Macaca mulatta Inositol-1-monophosphatase (IMPA1)

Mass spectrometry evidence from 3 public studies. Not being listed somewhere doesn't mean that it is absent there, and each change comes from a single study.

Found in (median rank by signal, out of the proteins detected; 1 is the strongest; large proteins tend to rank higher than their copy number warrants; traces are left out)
- hippocampus | rank 490 of 5800 (1 study)
- spleen | rank 590 of 6400 (1 study)
- hypothalamus | rank 590 of 6100 (1 study)
- seminal plasma | rank 320 of 1600 (1 study)
- kidney | rank 640 of 5900 (1 study)
- superior temporal gyrus | rank 730 of 6000 (1 study)
- frontal pole | rank 770 of 6000 (1 study)
- supramarginal gyrus | rank 800 of 6200 (1 study)
- aortic arch | rank 740 of 4800 (1 study)
- thyroid gland | rank 760 of 5000 (1 study)
- skeletal muscle | rank 520 of 2000 (1 study)
- heart | rank 670 of 3300 (1 study)
- femoral artery | rank 720 of 3500 (1 study)
- pituitary gland | rank 1100 of 7200 (1 study)
- skin of back | rank 930 of 5300 (1 study)
- pancreas | rank 970 of 5300 (1 study)
- carotid artery | rank 910 of 4500 (1 study)
- thymus | rank 1100 of 6800 (1 study)
- uterus | rank 1000 of 4800 (1 study)
- femoral vein | rank 910 of 3300 (1 study)
- lung | rank 1300 of 6200 (1 study)
- stomach | rank 1400 of 6600 (1 study)
- ovary | rank 1200 of 4400 (1 study)
- facial skin | rank 1100 of 3400 (1 study)
- fallopian tube | rank 1500 of 6400 (1 study)
- adrenal gland | rank 1600 of 7100 (1 study)
- duodenum | rank 1500 of 5900 (1 study)
- primary visual cortex | rank 710 of 1200 (1 study)
- entorhinal cortex | rank 790 of 1300 (1 study)
- cecum | rank 2000 of 6500 (1 study)
- ileocecum | rank 2700 of 5300 (1 study)